**Cytidine (entries 1 to 202 of 607)**

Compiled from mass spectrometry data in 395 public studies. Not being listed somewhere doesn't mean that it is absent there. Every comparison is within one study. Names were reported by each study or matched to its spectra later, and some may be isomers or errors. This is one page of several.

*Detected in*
* blood serum (Mus musculus)  22 studies
* liver (Mus musculus)  20 studies
* blood plasma (Homo sapiens)  18 studies
* blood plasma (Mus musculus)  15 studies
* heart (Mus musculus)  14 studies
* blood serum (Homo sapiens)  11 studies
* cecal contents (Mus musculus)  10 studies
* infected red blood cells (Plasmodium falciparum with Homo sapiens)  10 studies
* feces (Homo sapiens)  9 studies
* feces (Mus musculus)  8 studies
* urine (Homo sapiens)  7 studies
* K562 cells (Homo sapiens)  7 studies
* lung (Mus musculus)  6 studies
* bone marrow-derived macrophages (Mus musculus)  6 studies
* kidney (Mus musculus)  6 studies
* cerebrospinal fluid (Mus musculus)  6 studies
* brain (Mus musculus)  5 studies
* gastrocnemius muscle (Mus musculus)  5 studies
* hippocampus (Mus musculus)  5 studies
* left ventricle (Homo sapiens)  4 studies
* cerebrospinal fluid (Homo sapiens)  4 studies
* CD8 T cells (Mus musculus)  4 studies
* spleen (Mus musculus)  4 studies
* hippocampus (Rattus norvegicus)  4 studies
* feces (microbial community with Homo sapiens)  4 studies
* MCF-7 cells (Homo sapiens)  3 studies
* cecum (Mus musculus)  3 studies
* liver (Rattus norvegicus)  3 studies
* blood plasma (Rattus norvegicus)  3 studies
* cultured cells (Saccharomyces cerevisiae)  3 studies
* uterine fluid (Bos taurus)  2 studies
* skeletal muscle (Bos taurus)  2 studies
* L1 larva (Caenorhabditis elegans)  2 studies
* duodenum (Canis lupus familiaris)  2 studies
* ileum (Canis lupus familiaris)  2 studies
* blood serum (Canis lupus familiaris)  2 studies
* larva (Danio rerio)  2 studies
* liver (Danio rerio)  2 studies
* cultured cells (Escherichia coli)  2 studies
* prostate cancer cell lines (Homo sapiens)  2 studies
* stomach cancer cell lines (Homo sapiens)  2 studies
* thyroid cancer cells (Homo sapiens)  2 studies
* urinary tract cancer cells (Homo sapiens)  2 studies
* liver (Homo sapiens)  2 studies
* fibroblasts (Homo sapiens)  2 studies
* breast milk (Homo sapiens)  2 studies
* platelets (Homo sapiens)  2 studies
* red blood cells (Homo sapiens)  2 studies
* saliva (Homo sapiens)  2 studies
* BT-474 cells (Homo sapiens)  2 studies
* A375 cells (Homo sapiens)  2 studies
* right ventricle (Homo sapiens)  2 studies
* cerebellum (Homo sapiens)  2 studies
* MDA-MB-231 cells (Homo sapiens)  2 studies
* HEK293 cells (Homo sapiens)  2 studies
* blood (Homo sapiens)  2 studies
* SEM cells (Homo sapiens)  2 studies
* quadriceps muscle (Mus musculus)  2 studies
* small intestine contents (Mus musculus)  2 studies
* skeletal muscle (Mus musculus)  2 studies
* cerebral cortex (Mus musculus)  2 studies
* urine (Mus musculus)  2 studies
* retina (Mus musculus)  2 studies
* colon contents (Mus musculus)  2 studies
* frontal cortex (Mus musculus)  2 studies
* cortex (Mus musculus)  2 studies
* colon (Mus musculus)  2 studies
* hypothalamus (Rattus norvegicus)  2 studies
* right ventricle (Rattus norvegicus)  2 studies
* lung (Rattus norvegicus)  2 studies
* feces (microbial community with Mus musculus)  2 studies
* sea ice (microbial community)  2 studies
* seawater (microbial community)  2 studies
* whole animal (Aphaenogaster picea)  1 study
* seedling (Arabidopsis thaliana)  1 study
* inflorescence (Arabidopsis thaliana)  1 study
* leaf (Arabidopsis thaliana)  1 study
* root (Arabidopsis thaliana)  1 study
* blood plasma (Bos taurus)  1 study
* whole animal (Caenorhabditis elegans)  1 study
* cultured cells (Candida albicans)  1 study
* MDCK cells (Canis lupus familiaris)  1 study
* protonema (Ceratodon purpureus)  1 study
* hemolymph (Cherax tenuimanus)  1 study
* embryo (Danio rerio)  1 study
* brain (Danio rerio)  1 study
* eye (Danio rerio)  1 study
* fin (Danio rerio)  1 study
* heart (Danio rerio)  1 study
* intestine (Danio rerio)  1 study
* muscle (Danio rerio)  1 study
* blood serum (Danio rerio)  1 study
* whole body (Drosophila melanogaster)  1 study
* larva (Drosophila melanogaster)  1 study
* head (Drosophila melanogaster)  1 study
* whole body (Drosophila pseudoobscura)  1 study
* whole body (Drosophila sechellia)  1 study
* whole body (Drosophila simulans)  1 study
* cultured cells (Eggerthella lenta)  1 study
* fruit (Eriobotrya japonica)  1 study
* cultured cells (Fusobacterium nucleatum)  1 study
* latex (Hevea brasiliensis)  1 study
* autonomic ganglia cancer cell lines (Homo sapiens)  1 study
* bone cancer cell lines (Homo sapiens)  1 study
* breast cancer cell lines (Homo sapiens)  1 study
* central nervous system cancer cell lines (Homo sapiens)  1 study
* endometrium cancer cell lines (Homo sapiens)  1 study
* haematopoietic and lymphoid cancer cell lines (Homo sapiens)  1 study
* kidney cancer cell lines (Homo sapiens)  1 study
* large intestine cancer cell lines (Homo sapiens)  1 study
* liver cancer cell lines (Homo sapiens)  1 study
* lung cancer cell lines (Homo sapiens)  1 study
* ovary cancer cell lines (Homo sapiens)  1 study
* pancreas cancer cell lines (Homo sapiens)  1 study
* pleura cancer cell lines (Homo sapiens)  1 study
* skin cancer cell lines (Homo sapiens)  1 study
* soft tissue cancer cell lines (Homo sapiens)  1 study
* upper aerodigestive tract cancer cell lines (Homo sapiens)  1 study
* pancreas (Homo sapiens)  1 study
* scalp (Homo sapiens)  1 study
* glioblastoma stem cells (Homo sapiens)  1 study
* AML cell lines (Homo sapiens)  1 study
* keratinocytes (Homo sapiens)  1 study
* melanoma cells (Homo sapiens)  1 study
* HT-29 cells (Homo sapiens)  1 study
* neuroblastoma cell lines (Homo sapiens)  1 study
* osteosarcoma cell lines (Homo sapiens)  1 study
* ovarian cancer cell lines (Homo sapiens)  1 study
* pancreatic cancer cell lines (Homo sapiens)  1 study
* soft tissue sarcoma cells (Homo sapiens)  1 study
* upper aerodigestive cancer cells (Homo sapiens)  1 study
* blood serum (Homo sapiens with Plasmodium falciparum)  1 study
* NCI/ADR-RES cells (Homo sapiens)  1 study
* jejunum lumen (Homo sapiens)  1 study
* 8988T cells (Homo sapiens)  1 study
* blood platelets (Homo sapiens)  1 study
* xenograft tumor (Homo sapiens with Mus musculus)  1 study
* HaCaT cells (Homo sapiens)  1 study
* induced neurons (Homo sapiens)  1 study
* HK-2 cells (Homo sapiens)  1 study
* 786-O cells (Homo sapiens)  1 study
* 786-M1A cells (Homo sapiens)  1 study
* 786-M2A cells (Homo sapiens)  1 study
* U2OS cells (Homo sapiens)  1 study
* brain organoids (Homo sapiens)  1 study
* midbrain organoids (Homo sapiens)  1 study
* intestinal lumen (Homo sapiens)  1 study
* stool (Homo sapiens)  1 study
* neutrophils (Homo sapiens)  1 study
* thyroid (Homo sapiens)  1 study
* fallopian tube epithelial cells (Homo sapiens)  1 study
* ovarian cancer cells (Homo sapiens)  1 study
* amniotic fluid (Homo sapiens)  1 study
* inferior temporal gyrus (Homo sapiens)  1 study
* prostate tumor xenograft (Homo sapiens with Mus musculus)  1 study
* multiple myeloma cells (Homo sapiens)  1 study
* esophagus (Homo sapiens)  1 study
* KURAMOCHI cells (Homo sapiens)  1 study
* cortical organoids (Homo sapiens)  1 study
* JHOC-5 cells (Homo sapiens)  1 study
* skin-derived cells (Homo sapiens)  1 study
* CAL-120 cells (Homo sapiens)  1 study
* HCC1806 cells (Homo sapiens)  1 study
* Hs 578T cells (Homo sapiens)  1 study
* MDA-MB-468 cells (Homo sapiens)  1 study
* SUM159PT cells (Homo sapiens)  1 study
* pulmonary artery smooth muscle cells (Homo sapiens)  1 study
* MDA-MB-453 cells (Homo sapiens)  1 study
* lymphoblastoid cells (Homo sapiens)  1 study
* HT-1080 cells (Homo sapiens)  1 study
* iPSC-derived cardiomyocytes (Homo sapiens)  1 study
* lung tumor (Homo sapiens)  1 study
* A549 cells (Homo sapiens)  1 study
* T cells (Homo sapiens)  1 study
* MIA PaCa-2 cells (Homo sapiens)  1 study
* CAR-T cells (Homo sapiens)  1 study
* monocytes (Homo sapiens)  1 study
* vitreous humor (Homo sapiens)  1 study
* A375-VR cells (Homo sapiens)  1 study
* red blood cells (Homo sapiens with Babesia divergens)  1 study
* natural killer cells (Homo sapiens)  1 study
* IMR-90 cells (Homo sapiens)  1 study
* H1299 cells (Homo sapiens)  1 study
* HEK293T cells (Homo sapiens)  1 study
* A-498 cells (Homo sapiens)  1 study
* UMRC-2 cells (Homo sapiens)  1 study
* UMRC-6 cells (Homo sapiens)  1 study
* clear cell renal cell carcinoma (Homo sapiens)  1 study
* kidney (Homo sapiens)  1 study
* right atrium (Homo sapiens)  1 study
* cerebral cortex (Homo sapiens)  1 study
* neural progenitor cells (Homo sapiens)  1 study
* iPSC-derived neural progenitor cells (Homo sapiens)  1 study
* iPSC-derived forebrain neurons (Homo sapiens)  1 study
* 143B cells (Homo sapiens)  1 study
* 143B cells (Homo sapiens with Saccharomyces cerevisiae)  1 study
* cecal contents (Mesocricetus auratus)  1 study
* cultured cells (Methanococcus maripaludis)  1 study
* blood plasma (Mirounga angustirostris)  1 study
* gut (Mus musculus)  1 study
* bone marrow (Mus musculus)  1 study
* hindbrain (Mus musculus)  1 study